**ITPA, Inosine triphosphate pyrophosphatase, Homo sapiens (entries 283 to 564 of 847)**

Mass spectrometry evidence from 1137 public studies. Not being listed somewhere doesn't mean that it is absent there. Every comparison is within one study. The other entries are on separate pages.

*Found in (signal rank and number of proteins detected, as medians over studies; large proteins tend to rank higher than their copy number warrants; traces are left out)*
  SKM-1 cells | #1600 of 6000 (1 study)
  HepAD38 cells | #1400 of 4400 (1 study)
  MCF7 and T47D cells | #1800 of 7400 (1 study)
  H1688 cells | #980 of 2200 (1 study)
  ocular surface | #840 of 1600 (1 study)
  pancreatic duct-like organoids | #1500 of 5200 (2 studies, 1300 to 1700)
  Huh7 cells | #1800 of 7000 (12 studies, middle half 1200 to 2100)
  HPB-ALL cells | #1200 of 3200 (1 study)
  ReN-derived astrocytes | #1000 of 2300 (1 study)
  Capan-2 cells | #1100 of 2400 (3 studies, 1000 to 1600)
  urothelial cells | #1900 of 7500 (1 study)
  colorectal cancer organoids | #1700 of 6200 (3 studies, 520 to 2100)
  cardiac endothelial cells | #2000 of 8400 (1 study)
  NIH:OVCAR-3 cells | #1500 of 4900 (1 study)
  lymph node | #970 of 2000 (1 study)
  C1R cells | #1000 of 2200 (1 study)
  JJN-3 cells | #2000 of 8400 (1 study)
  HSB-2 cells | #1200 of 3300 (1 study)
  U251 cells | #1600 of 5400 (3 studies, 950 to 2200)
  GP2d cells | #1700 of 6200 (1 study)
  H4 neuroglioma cells | #1300 of 3500 (1 study)
  naive T cells | #1600 of 5400 (1 study)
  SF188 cells | #1100 of 2800 (1 study)
  fibroblasts (Homo sapiens with human cytomegalovirus) | #1800 of 6600 (1 study)
  pheochromocytoma cells | #1300 of 3600 (1 study)
  EBC-1 cells | #1500 of 5000 (2 studies, 1200 to 1800)
  TIG-3 cells | #1800 of 6700 (1 study)
  SCC61 cells | #1300 of 3300 (1 study)
  cerebral organoids | #1700 of 6100 (7 studies, 880 to 3200)
  iPSC-derived microglia | #1500 of 4800 (4 studies, 800 to 3000)
  enteroids | #1700 of 6300 (1 study)
  organotypic epidermis | #1800 of 6700 (1 study)
  KG-1a cells | #1700 of 6000 (1 study)
  astrocytes (Homo sapiens with Severe acute respiratory syndrome coronavirus 2) | #1600 of 5600 (1 study)
  urothelial cells (Homo sapiens with BK polyomavirus) | #1900 of 7500 (1 study)
  high-grade glioma | #1300 of 3500 (2 studies, 1000 to 1600)
  Expi293F cells | #1300 of 3400 (1 study)
  HFE cells | #900 of 1700 (1 study)
  gingival fibroblasts (Homo sapiens with Human alphaherpesvirus 1) | #1600 of 5200 (1 study)
  BxPC-3 cells | #1100 of 2400 (1 study)
  PL45 cells | #1100 of 2500 (1 study)
  CD8+ T cells | #1100 of 2600 (3 studies, 960 to 1700)
  NCI-H1568 cells | #1900 of 7200 (1 study)
  bronchial epithelial cells (Homo sapiens with Severe acute respiratory syndrome-related coronavirus) | #1600 of 5400 (1 study)
  SW48 cells | #1300 of 3400 (1 study)
  tumor interstitial fluid | #1100 of 2200 (1 study)
  HCT116 cells | #1600 of 5300 (33 studies, middle half 1300 to 1900)
  mesangial cells | #1900 of 6800 (1 study)
  meibomian gland carcinoma cells | #1400 of 3800 (1 study)
  neutrophils | #1400 of 3800 (2 studies, 1300 to 1400)
  MKL-1 cells (Homo sapiens with Merkel cell polyomavirus) | #1400 of 3900 (1 study)
  Huh7 xenograft tumor (Homo sapiens with Mus musculus) | #1500 of 4400 (1 study)
  PEER cells | #1300 of 3400 (1 study)
  intestinal epithelial cell monolayers | #1700 of 5500 (1 study)
  cytotrophoblast progenitor cells | #1200 of 2900 (1 study)
  colorectal tumor | #1400 of 4000 (3 studies, 1400 to 1700)
  HGEK-16 gingival keratinocytes (Homo sapiens with Aggregatibacter aphrophilus with Aggregatibacter actinomycetemcomitans) | #1300 of 3300 (1 study)
  vertebra | #1700 of 5700 (1 study)
  CD4+ T cells | #2000 of 7700 (3 studies, 1800 to 4500)
  differentiated SH-SY5Y cells | #830 of 1300 (1 study)
  bronchial epithelial cells | #1400 of 3700 (3 studies, 1200 to 1800)
  bone marrow mesenchymal progenitor cells | #1300 of 3500 (1 study)
  HGEK-16 gingival keratinocytes (Homo sapiens with Aggregatibacter aphrophilus) | #1300 of 3300 (1 study)
  alveolar type 2 epithelial cells | #1200 of 2600 (1 study)
  K562 cells | #1800 of 6100 (20 studies, middle half 1400 to 2200)
  DKFZ-BT40 cells | #1700 of 5600 (1 study)
  SW480 cells | #1900 of 6700 (8 studies, middle half 1100 to 2900)
  medulloblastoma | #2000 of 7700 (2 studies, 1300 to 2700)
  HPNE cells | #1600 of 4900 (1 study)
  medulla oblongata | #1200 of 2900 (1 study)
  liver sinusoidal endothelial cells | #1900 of 6800 (1 study)
  iPS cells | #1400 of 3800 (4 studies, 1100 to 1800)
  DLD-1 cells | #1600 of 4600 (7 studies, 1100 to 3100)
  low-grade serous ovarian carcinoma cell lines | #1700 of 5500 (1 study)
  pelvis | #1700 of 5400 (1 study)
  head and neck squamous cell carcinoma tumor | #2200 of 9200 (1 study)
  RKO cells | #1800 of 5600 (6 studies, 940 to 3500)
  MOLT-16 cells | #1400 of 3400 (1 study)
  HGEK-16 gingival keratinocytes (Homo sapiens with Aggregatibacter actinomycetemcomitans) | #1400 of 3300 (1 study)
  sonicate fluid | #1200 of 2700 (1 study)
  bone marrow mesenchymal stem cells | #1300 of 2900 (2 studies, 580 to 1900)
  gastric cancer cell lines | #2000 of 7500 (1 study)
  LS1034 cells | #2100 of 7900 (1 study)
  cultured cancer cells | #2200 of 8300 (1 study)
  MNT-1 cells | #1800 of 5800 (2 studies, 1600 to 1900)
  MCF-7 cells | #1800 of 5900 (23 studies, middle half 1600 to 2600)
  anus | #1200 of 2600 (1 study)
  Huh7 cells (Homo sapiens with Dengue virus) | #1000 of 1800 (1 study)
  B cells | #1200 of 2400 (2 studies)
  kidney endothelial cells | #2200 of 8500 (1 study)
  lung | #1800 of 5800 (5 studies, 1800 to 3800)
  umbilical cord blood | #1100 of 2200 (1 study)
  cardiac organoids | #1700 of 5200 (2 studies, 1300 to 2200)
  OMM2.5 cells | #1400 of 3400 (1 study)
  OE33 cells | #1600 of 4600 (2 studies, 1100 to 2100)
  UPMM3 cells | #1400 of 3200 (1 study)
  skin fibroblasts | #1600 of 4400 (7 studies, 640 to 3600)
  neuroepithelial stem cells | #1400 of 3200 (1 study)
  THP-1 macrophages | #1700 of 4900 (7 studies, 990 to 2900)
  occipital cortex | #1500 of 3800 (1 study)
  HL-60 cells | #1800 of 5400 (5 studies, 630 to 3500)
  BT12 cells | #1200 of 2400 (1 study)
  THP-1 cells (Homo sapiens with Semliki Forest virus) | #1700 of 4900 (1 study)
  RPE1 cells | #1500 of 3800 (4 studies, 1100 to 1600)
  LPS141 cells | #2000 of 6600 (1 study)
  semen | #1000 of 1800 (1 study)
  thyroid | #1100 of 2000 (2 studies, 1000 to 1200)
  HPAC cells | #1200 of 2400 (3 studies, 830 to 1600)
  monocyte-derived mature dendritic cells (Homo sapiens with Human alphaherpesvirus 2) | #1500 of 3900 (1 study)
  pluripotent stem cell-derived neurons | #1600 of 4100 (1 study)
  HFF-1 cells (Homo sapiens with Human betaherpesvirus 5) | #1700 of 5100 (1 study)
  SUP-T1 cells | #1300 of 2700 (2 studies, 1100 to 1500)
  Caco-2 cells (Homo sapiens with Severe acute respiratory syndrome coronavirus 2) | #1700 of 5100 (4 studies, 1000 to 2600)
  foreskin fibroblasts | #1300 of 3000 (3 studies, 720 to 2000)
  monocyte-derived macrophages | #1500 of 3900 (10 studies, middle half 1100 to 1700)
  Huh7 cells (Homo sapiens with Severe acute respiratory syndrome coronavirus 2) | #1900 of 5900 (2 studies, 870 to 2900)
  SGBS preadipocytes | #1300 of 2600 (1 study)
  hematopoietic stem cells | #1400 of 3500 (1 study)
  embryoid bodies | #1700 of 4700 (1 study)
  NLF cells | #1500 of 3600 (1 study)
  luminal progenitor cells | #1900 of 5800 (1 study)
  DKFZ-BT66 cells | #1900 of 5700 (1 study)
  RT-112 cells | #1200 of 2600 (2 studies, 1200 to 1300)
  naive pluripotent stem cells | #1600 of 4300 (1 study)
  kidney organoids | #1500 of 3800 (2 studies, 840 to 2200)
  cancer cell lines | #2100 of 6900 (2 studies, 1900 to 2200)
  LOUCY cells | #1500 of 3600 (1 study)
  pancreatic stellate cells | #1300 of 2600 (2 studies, 530 to 2000)
  CD8+ CAR-T cells | #2000 of 6400 (1 study)
  293T cells | #1800 of 5400 (2 studies, 1100 to 2600)
  lung microvascular endothelial cells | #1700 of 4600 (1 study)
  cancer-associated fibroblasts | #2000 of 6700 (2 studies, 1300 to 2700)
  esophagus | #1700 of 4600 (4 studies, 880 to 4000)
  MKN45 cells | #1200 of 2400 (1 study)
  UPMM2 cells | #1400 of 3000 (1 study)
  DAOY cells | #1900 of 5900 (2 studies)
  Huh7 cells (Homo sapiens with SARS coronavirus) | #2000 of 6500 (1 study)
  OMM2.3 cells | #1400 of 3300 (1 study)
  MDA-MB-231 cells | #1700 of 4700 (32 studies, middle half 1200 to 2100)
  astrocytes (Homo sapiens with Human immunodeficiency virus 1 with Severe acute respiratory syndrome coronavirus 2) | #1900 of 5600 (1 study)
  umbilical vein endothelial cells | #1900 of 5900 (3 studies, 1700 to 2400)
  SQ20B cells | #1400 of 3200 (1 study)
  iPSC-derived cardiomyocytes | #2000 of 6100 (6 studies, 1300 to 3300)
  synovial fibroblasts | #1900 of 6000 (1 study)
  hippocampal graft (Homo sapiens with Mus musculus) | #2200 of 7600 (1 study)
  DU145 cells | #2000 of 6200 (2 studies, 1800 to 2200)
  circulating osteoprogenitor cells | #1300 of 2900 (1 study)
  brain | #1800 of 4900 (4 studies, 960 to 2600)
  HUVEC | #2000 of 6500 (5 studies, 1400 to 3400)
  RD cells | #2200 of 7700 (2 studies, 1300 to 3100)
  H460 cells | #1800 of 4800 (2 studies, 1400 to 2100)
  THP-1 cells (Homo sapiens with Mycobacterium marinum) | #1400 of 3100 (1 study)
  EGI-1 cells | #1900 of 5800 (1 study)
  Patu-T cells | #1300 of 2800 (1 study)
  ECRF24 cells | #1500 of 3300 (1 study)
  femoral artery | #1500 of 3600 (1 study)
  A549 cells (Homo sapiens with Human adenovirus C serotype 5) | #1900 of 5600 (1 study)
  IMR-32 cells | #1400 of 3200 (1 study)
  bone marrow plasma cells | #1800 of 4900 (2 studies, 1700 to 1900)
  MUTZ-3 cells | #1700 of 4200 (1 study)
  JSQ-3 cells | #1500 of 3300 (1 study)
  mature monocyte-derived dendritic cells (Homo sapiens with human herpesvirus 2) | #1600 of 3800 (1 study)
  KCNR cells | #2400 of 8700 (1 study)
  skeletal muscle myotubes | #1500 of 3400 (2 studies, 1000 to 2000)
  HMC3 cells | #2300 of 8100 (2 studies, 920 to 3800)
  kidney | #1600 of 3800 (2 studies, 1500 to 1700)
  iPSC-derived cardiac cells | #2200 of 6800 (1 study)
  bone marrow stromal stem cells | #1600 of 3700 (1 study)
  ovarian clear cell carcinoma cells | #2000 of 6100 (1 study)
  colon organoids | #1500 of 3300 (3 studies, 580 to 3000)
  BT-549 cells | #2200 of 7000 (3 studies, 2000 to 3400)
  K029A cells | #2100 of 6600 (1 study)
  sperm | #1800 of 5000 (5 studies, 790 to 2800)
  22Rv1 cells | #1900 of 5100 (8 studies, middle half 1200 to 2100)
  HCA2 fibroblasts | #1200 of 2000 (1 study)
  regulatory T cells | #1500 of 3100 (1 study)
  olfactory neuroepithelial cells | #1400 of 2900 (1 study)
  A673 cells | #2000 of 5900 (2 studies, 1700 to 2400)
  bone marrow mesenchymal stromal cells | #2000 of 5800 (1 study)
  triple-negative breast cancer cells | #1300 of 2300 (1 study)
  H9 embryonic stem cells | #1800 of 4600 (1 study)
  anterior lens capsule | #2000 of 5500 (1 study)
  HGEK-16 gingival keratinocytes | #1500 of 3100 (1 study)
  granulosa cells | #1700 of 4000 (4 studies, 1500 to 2000)
  esophageal epithelium | #1300 of 2500 (1 study)
  monocyte-derived mature dendritic cells | #1700 of 3900 (1 study)
  LN-229 cells | #1400 of 2900 (1 study)
  colon mucosa | #1700 of 3700 (4 studies, 1500 to 2300)
  intrahepatic cholangiocarcinoma cell lines | #1400 of 2700 (1 study)
  NCI-H2030 cells | #2000 of 5600 (2 studies, 1900 to 2200)
  pancreatic stroma | #2000 of 5300 (1 study)
  induced neurons | #2100 of 5900 (5 studies, 1600 to 4000)
  activated CD4+ T cells | #1600 of 3400 (1 study)
  T cells | #1500 of 3000 (5 studies, 1100 to 2400)
  dorsolateral prefrontal cortex | #1500 of 2800 (1 study)
  Mast97 cells | #2600 of 8700 (1 study)
  iPSC-derived endothelial cells | #2200 of 6700 (1 study)
  VM-Cub-1 cells | #1300 of 2400 (1 study)
  CD4+CCR6+ T cells | #1900 of 5000 (1 study)
  induced regulatory T cells | #1600 of 3500 (1 study)
  A-498 cells | #2000 of 5300 (2 studies, 1600 to 2400)
  glioma stem cells | #2300 of 7000 (3 studies, 1100 to 2400)
  NT2-D1 cells | #1900 of 4800 (1 study)
  OV231 cells | #2300 of 7200 (1 study)
  PNT1A cells | #2000 of 5300 (1 study)
  NALM-6 cells | #2500 of 8100 (1 study)
  glioblastoma stem cells | #1600 of 3400 (1 study)
  CD3+ T cells | #1500 of 3100 (1 study)
  pluripotent stem cells | #2100 of 5600 (1 study)
  NBL-S cells | #1700 of 3900 (1 study)
  Tig120 fibroblasts | #1600 of 3500 (1 study)
  pericytes (Homo sapiens with Severe acute respiratory syndrome coronavirus 2) | #2200 of 6500 (1 study)
  fibroblasts (Homo sapiens with Murine respirovirus) | #2400 of 7300 (1 study)
  ACHN cells | #1600 of 3400 (1 study)
  ARPE-19 cells | #2300 of 6600 (2 studies, 1100 to 3500)
  monocyte-derived dendritic cells | #1300 of 2100 (1 study)
  conventional CD4+ T cells | #1500 of 3000 (1 study)
  monocytes | #1500 of 2900 (4 studies, 1200 to 1700)
  peripheral blood leukemia cells | #2100 of 5600 (3 studies, 2000 to 2200)
  LUHMES cells | #1900 of 4700 (2 studies, 1600 to 2300)
  A431 cells | #2200 of 6200 (4 studies, 1600 to 4100)
  embryonic stem cells | #2400 of 7200 (5 studies, 1500 to 3700)
  ERα-CALUX cells | #2000 of 4700 (1 study)
  MO3.13 cells | #1600 of 3200 (1 study)
  Caki-1 cells | #1500 of 2800 (2 studies)
  colon goblet cells | #2300 of 6800 (1 study)
  293T cells (Homo sapiens with Severe acute respiratory syndrome coronavirus 2) | #2500 of 7600 (1 study)
  RERF-LC-KJ cells | #1600 of 3300 (1 study)
  OKF6/TERT1 cells | #1800 of 4100 (1 study)
  iPSC-derived neuronal cells | #2500 of 7600 (1 study)
  ACH-3P cells | #1500 of 2600 (1 study)
  colon | #1900 of 4400 (6 studies, 1300 to 3000)
  JHOC-5 cells | #2400 of 6900 (2 studies, 810 to 3900)
  mural thrombus | #1200 of 1700 (1 study)
  COR-L24 cells | #2700 of 8500 (1 study)
  BeWo b30 cells | #1800 of 4000 (1 study)
  HFE145 cells | #1400 of 2400 (1 study)
  parietal cortex | #1800 of 3700 (1 study)
  myocardium | #2200 of 6000 (1 study)
  aortic valve | #1800 of 3800 (1 study)
  UPMD2 cells | #1600 of 3200 (1 study)
  myotubes | #2000 of 4800 (1 study)
  SK-MEL-239 cells | #2000 of 4700 (1 study)
  CD34+ bone marrow cells | #1900 of 4100 (1 study)
  trophoblast stem cells | #2100 of 5200 (2 studies, 1700 to 2600)
  AML blasts | #2200 of 5800 (2 studies, 1900 to 2600)
  carotid atherosclerotic plaque | #1900 of 4400 (1 study)
  AGS cells | #2100 of 5300 (3 studies, 1300 to 2600)
  fibroblasts | #2400 of 6800 (5 studies, 2200 to 4000)
  skull bone marrow | #1900 of 4300 (1 study)
  hepatic progenitor cells | #1700 of 3400 (1 study)
  OVCAR-3 cells | #2700 of 8700 (2 studies, 2200 to 3200)
  Hep3B2.1-7 cells | #2400 of 6600 (1 study)
  brain organoids (Homo sapiens with Oropouche virus) | #2100 of 5200 (1 study)
  LM2 cells | #2500 of 7400 (1 study)
  MAST109 cells | #2800 of 8700 (1 study)
  SNU-423 cells | #2400 of 6600 (1 study)
  monocyte-derived mature dendritic cells (Homo sapiens with Human alphaherpesvirus 1) | #1900 of 3900 (1 study)
  BJ fibroblasts | #1500 of 2500 (1 study)
  451Lu cells | #1900 of 4000 (1 study)
  temporal lobe | #1800 of 3800 (1 study)
  pericytes (Homo sapiens with Human immunodeficiency virus 1 with Severe acute respiratory syndrome coronavirus 2) | #2400 of 6500 (1 study)
  Ishikawa cells | #2200 of 5400 (2 studies, 1100 to 3300)
  dermal lymphatic endothelial cells | #2000 of 4600 (1 study)
  differentiated neurons | #1700 of 3200 (1 study)
  diffuse intrinsic pontine glioma cells | #1500 of 2600 (1 study)
  differentiated neural progenitor cells | #2300 of 5900 (1 study)
  coronary artery endothelial cells | #2100 of 4800 (2 studies, 1300 to 2800)
  BLM cells | #2700 of 7700 (1 study)
  kidney tubulointerstitium | #2500 of 6800 (1 study)
  medulloblastoma tumor | #2800 of 8300 (1 study)
  2102Ep cells | #1700 of 3200 (1 study)
  Caco-2 cells | #2100 of 4900 (6 studies, 780 to 2900)
  infrarenal aorta | #1500 of 2300 (1 study)
  kidney tubular epithelial cells | #2900 of 9200 (1 study)
  NUGC-4 cells | #1500 of 2300 (1 study)
  frontal cortex | #1900 of 3900 (4 studies, 1600 to 2100)
  QBI-293 cells | #2600 of 7000 (1 study)
  cerebral cortex | #2300 of 5600 (3 studies, 2300 to 3100)
  blood platelets | #1900 of 3700 (2 studies, 1800 to 1900)
  Huh7 cells (Homo sapiens with MERS coronavirus) | #2600 of 6900 (1 study)
  rectal cancer | #2000 of 4000 (1 study)